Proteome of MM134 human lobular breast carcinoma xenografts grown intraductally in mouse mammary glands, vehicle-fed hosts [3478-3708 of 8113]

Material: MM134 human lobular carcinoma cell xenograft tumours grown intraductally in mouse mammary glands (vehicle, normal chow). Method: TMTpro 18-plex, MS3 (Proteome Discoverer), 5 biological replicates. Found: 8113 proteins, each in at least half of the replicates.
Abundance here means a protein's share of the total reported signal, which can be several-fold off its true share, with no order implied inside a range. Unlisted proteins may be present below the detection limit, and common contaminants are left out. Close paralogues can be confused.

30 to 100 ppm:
ACBD5 from Homo sapiens; ACSS1 from Homo sapiens; ACTBL2 from Homo sapiens; ACTL6A from Homo sapiens; ACY3 from Homo sapiens; ADAM17 from Homo sapiens; ADO from Homo sapiens; ADPRS from Homo sapiens.
Afdn from Mus musculus; AFG3L2 from Homo sapiens; AIMP2 from Homo sapiens; AK3 from Homo sapiens; Akr1c13 from Mus musculus; ALCAM from Homo sapiens; Aldh1a7 from Mus musculus; AMPD2 from Homo sapiens.
ANKRD30A from Homo sapiens; AP2A1 from Homo sapiens; ARFGEF2 from Homo sapiens; ARID2 from Homo sapiens; ARSD from Homo sapiens; Asf1a from Mus musculus; Asl from Mus musculus; ATG3 from Homo sapiens.
ATP1B3 from Homo sapiens; ATP5MJ from Homo sapiens; Atp5pd from Mus musculus; ATP6V1B2 from Homo sapiens; ATP7A from Homo sapiens; ATP8B1 from Homo sapiens; AVEN from Homo sapiens; Bag1 from Mus musculus.
Bola1 from Mus musculus; BTAF1 from Homo sapiens; BTD from Homo sapiens; C5orf24 from Homo sapiens; CAMK2D from Homo sapiens; CASK from Homo sapiens; Cbr3 from Mus musculus; CDH3 from Homo sapiens.
CDK7 from Homo sapiens; Celf1 from Mus musculus; CES5A from Homo sapiens; Chdh from Mus musculus; Cmpk1 from Mus musculus; Cnbp from Mus musculus; COLGALT1 from Homo sapiens; COMMD9 from Homo sapiens.
Comt from Mus musculus; COPS8 from Homo sapiens; Coq6 from Mus musculus; Cox4i1 from Mus musculus; Cryl1 from Mus musculus; Ctsh from Mus musculus; DAZAP1 from Homo sapiens; DCAF1 from Homo sapiens.
DCAF11 from Homo sapiens; DHX40 from Homo sapiens; DIABLO from Homo sapiens; Dnajc5 from Mus musculus; Dpep1 from Mus musculus; DUS3L from Homo sapiens; EDC4 from Homo sapiens; EIF2B2 from Homo sapiens.
Eif4b from Mus musculus; Epb41l3 from Mus musculus; EPHX2 from Homo sapiens; ERAP1 from Homo sapiens; Erp29 from Mus musculus; EXOSC9 from Homo sapiens; Fabp3 from Mus musculus; FAF2 from Homo sapiens.
Fahd2a from Mus musculus; FAM120C from Homo sapiens; Fermt3 from Mus musculus; FGFR2 from Homo sapiens; Fggy from Mus musculus; FIS1 from Homo sapiens; Fkbp10 from Mus musculus; GALNT16 from Homo sapiens.
GARS1 from Homo sapiens; GCDH from Homo sapiens; GCFC2 from Homo sapiens; GET4 from Homo sapiens; GHITM from Homo sapiens; GLCCI1 from Homo sapiens; GLMN from Homo sapiens; Glud1 from Mus musculus.
HEXIM1 from Homo sapiens; HPF1 from Homo sapiens; HPRT1 from Homo sapiens; HSPH1 from Homo sapiens; Iah1 from Mus musculus; IBA57 from Homo sapiens; Ift20 from Mus musculus; IFT74 from Homo sapiens.
Igf2r from Mus musculus; INTS7 from Homo sapiens; KIF13A from Homo sapiens; KLC4 from Homo sapiens; Lamp1 from Mus musculus; LPCAT1 from Homo sapiens; LRRC41 from Homo sapiens; Lrrfip1 from Mus musculus.
Ltbp2 from Mus musculus; LZIC from Homo sapiens; M6pr from Mus musculus; MAGI3 from Homo sapiens; Max from Mus musculus; Mccc1 from Mus musculus; Mdp1 from Mus musculus; MED25 from Homo sapiens.
MFSD6 from Homo sapiens; MIPEP from Homo sapiens; Mospd2 from Mus musculus; MPHOSPH10 from Homo sapiens; Mpst from Mus musculus; Mrpl12 from Mus musculus; MRPL15 from Homo sapiens; MRRF from Homo sapiens.
Mtarc2 from Mus musculus; Mthfd1 from Mus musculus; MTM1 from Homo sapiens; NAA35 from Homo sapiens; Nans from Mus musculus; NAP1L5 from Homo sapiens; NBEAL2 from Homo sapiens; Ndufa13 from Mus musculus.
Ndufb11 from Mus musculus; NDUFB5 from Homo sapiens; NOMO2 from Homo sapiens; Nt5c from Mus musculus; Nt5e from Mus musculus; NUDCD3 from Homo sapiens; NUDT12 from Homo sapiens; NUDT3 from Homo sapiens.
NUP153 from Homo sapiens; NUP98 from Homo sapiens; OS9 from Homo sapiens; OTUB1 from Homo sapiens; P4HA2 from Homo sapiens; PA2G4 from Homo sapiens; PAWR from Homo sapiens; PBXIP1 from Homo sapiens.
PC from Homo sapiens; PCNA from Homo sapiens; PCSK1N from Homo sapiens; PDE5A from Homo sapiens; PDK3 from Homo sapiens; Pdlim4 from Mus musculus; PDXP from Homo sapiens; PEA15 from Homo sapiens.
PGM3 from Homo sapiens; Pgrmc1 from Mus musculus; Phpt1 from Mus musculus; PIR from Homo sapiens; PITPNA from Homo sapiens; PLCD1 from Homo sapiens; Plpbp from Mus musculus; PMM2 from Homo sapiens.
PNISR from Homo sapiens; Pon1 from Mus musculus; PPP4R3B from Homo sapiens; PPP6R2 from Homo sapiens; PQBP1 from Homo sapiens; PRPF3 from Homo sapiens; PRPF38B from Homo sapiens; Psma4 from Mus musculus.
Psmb5 from Mus musculus; Psmd13 from Mus musculus; PSME4 from Homo sapiens; PSMG3 from Homo sapiens; PTGFRN from Homo sapiens; RALGAPA1 from Homo sapiens; RBM15 from Homo sapiens; RBM25 from Homo sapiens.
RBM26 from Homo sapiens; Renbp from Mus musculus; RETSAT from Homo sapiens; RMND1 from Homo sapiens; RPLP0 from Homo sapiens; Rpn2 from Mus musculus; RPS5 from Homo sapiens; Rras from Mus musculus.
RRP15 from Homo sapiens; RSBN1L from Homo sapiens; RTN3 from Homo sapiens; SAP30BP from Homo sapiens; Scrn3 from Mus musculus; Serbp1 from Mus musculus; SERF2 from Homo sapiens; SGK2 from Homo sapiens.
SH3BP5L from Homo sapiens; SHMT2 from Homo sapiens; Slc25a3 from Mus musculus; SLC25A35 from Homo sapiens; SLC30A9 from Homo sapiens; SLC35A1 from Homo sapiens; SLC38A10 from Homo sapiens; SMAD4 from Homo sapiens.
SNRPGP15 from Homo sapiens; SNX8 from Homo sapiens; Sod3 from Mus musculus; Spag9 from Mus musculus; Sparc from Mus musculus; Sparcl1 from Mus musculus; SPECC1L from Homo sapiens; SPTLC2 from Homo sapiens.
SUMF2 from Homo sapiens; TAGLN2 from Homo sapiens; TAPT1 from Homo sapiens; TES from Homo sapiens; THAP4 from Homo sapiens; THOC6 from Homo sapiens; TMBIM6 from Homo sapiens; TMEM165 from Homo sapiens.
TMEM63B from Homo sapiens; Tmx3 from Mus musculus; TRIAP1 from Homo sapiens; TRIM56 from Homo sapiens; TSR1 from Homo sapiens; TTC27 from Homo sapiens; Ttc38 from Mus musculus; UAP1 from Homo sapiens.
UNK from Homo sapiens; Vps28 from Mus musculus; VTI1B from Homo sapiens; Washc1 from Mus musculus; XPO1 from Homo sapiens; XRCC4 from Homo sapiens; ZMAT2 from Homo sapiens.